NUBP1, Cytosolic Fe-S cluster assembly factor NUBP1 in Gallus gallus

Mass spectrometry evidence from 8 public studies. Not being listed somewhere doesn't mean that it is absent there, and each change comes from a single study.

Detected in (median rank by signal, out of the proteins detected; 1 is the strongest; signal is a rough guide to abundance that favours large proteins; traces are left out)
bursa of Fabricius (Gallus gallus with Reticuloendotheliosis virus) [rank 1600 of 5600 (1 study)]
DT40 cells [rank 2000 of 5100 (2 studies, 2000 to 2100)]
liver [rank 2100 of 5300 (1 study)]
midbrain [rank 2500 of 5800 (1 study)]
brain [rank 2600 of 6300 (1 study)]
chondrogenic micromass culture [rank 2700 of 5900 (1 study)]

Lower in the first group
day 6 vs day 1 of chondrogenic culture, in chondrogenic micromass cultures from chicken embryonic limb bud chondroprogenitor cells: 5.9-fold (n=3)

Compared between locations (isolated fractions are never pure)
migrasomes (collagen) vs cell body, in Gallus gallus embryo cells: 1.5-fold lower (n=3)
migrasomes (trypsin) vs cell body, in Gallus gallus embryo cells: 1.6-fold lower (n=2)